CCDC178 Coiled-coil domain-containing protein 178, Homo sapiens

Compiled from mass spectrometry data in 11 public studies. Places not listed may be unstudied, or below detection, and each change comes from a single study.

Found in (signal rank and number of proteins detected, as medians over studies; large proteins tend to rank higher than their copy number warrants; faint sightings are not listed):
• hCMEC/D3 cells  rank 160 of 3200 (1 study)
• sonicate fluid  rank 110 of 1000 (1 study)
• dorsolateral prefrontal cortex  rank 360 of 2800 (1 study)
• high-grade glioma  rank 1300 of 4600 (1 study)
• astrocytes (Homo sapiens with Human immunodeficiency virus 1 with Severe acute respiratory syndrome coronavirus 2)  rank 2600 of 5600 (1 study)
• U-87 MG cells  rank 3200 of 7400 (1 study)
• HaCaT cells  rank 3400 of 8400 (1 study)
• astrocytes (Homo sapiens with Severe acute respiratory syndrome coronavirus 2)  rank 2800 of 5600 (1 study)
• RKO cells  rank 3400 of 7400 (1 study)
• colorectal tumor  rank 4200 of 10000 (1 study)
• astrocytes  rank 3200 of 5600 (1 study)
• U1 cells (Homo sapiens with Human immunodeficiency virus 1)  rank 3400 of 6400 (1 study)
• U937 cells  rank 3600 of 6400 (1 study)
• sperm  rank 3700 of 6800 (2 studies, 3400 to 4100)
• PC-3 cells  rank 4200 of 7500 (1 study)
• GAMG cells  rank 4400 of 7400 (1 study)

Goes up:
• HIV-1 and SARS-CoV-2 co-infection vs mock — primary human brain astrocytes cultured from healthy cortical tissue — 1.6-fold (n=3)
• JWJ-01-306 (5 days) vs DMSO — human pancreatic ductal adenocarcinoma cells — 1.6-fold (n=3)

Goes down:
• DON vs untreated — human U1 promonocytic cells latently infected with HIV-1 — 1.4-fold (n=3)
• prostratin vs untreated — human U937 promonocytic cells — 1.4-fold (n=3)